**ANLN, Anillin actin binding protein, Bos taurus [F1MBT6]**

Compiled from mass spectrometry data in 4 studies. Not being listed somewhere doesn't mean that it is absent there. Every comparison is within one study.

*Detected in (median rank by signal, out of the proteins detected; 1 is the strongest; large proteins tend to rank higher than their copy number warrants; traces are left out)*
- MDBK cells | no. 200 of 3100 (1 study)
- MDBK cells (Bos taurus with Caprine alphaherpesvirus 1) | no. 220 of 3100 (1 study)
- 4-6 cell embryo | no. 870 of 1600 (1 study)
- blastocyst | no. 1200 of 2200 (2 studies, 1000 to 1300)
- 8-12 cell embryo | no. 1100 of 1600 (1 study)
- myoblasts | no. 2400 of 4800 (1 study)

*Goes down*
- primary bovine myoblast lines derived from skeletal muscle and expanded in culture; conventional differentiation medium vs undifferentiated myoblasts in myoblast medium: 4.3x (n=2)